## Dmel\CG12355 (Uncharacterized protein, isoform B) in Drosophila melanogaster [A8JNT1]

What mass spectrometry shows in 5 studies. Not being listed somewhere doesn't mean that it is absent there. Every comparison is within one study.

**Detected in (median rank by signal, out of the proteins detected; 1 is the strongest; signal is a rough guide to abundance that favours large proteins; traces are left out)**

- whole body | rank 1600 of 4300 (2 studies, 970 to 2300)
- head | rank 1900 of 5300 (3 studies, 1200 to 3300)

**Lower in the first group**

- P. entomophila infection (16 h) vs uninfected — dissected guts of adult female Drosophila melanogaster — 2.2x (n=5)
- Acetobacter recolonization vs germ-free — whole Drosophila melanogaster flies — 16x (n=3)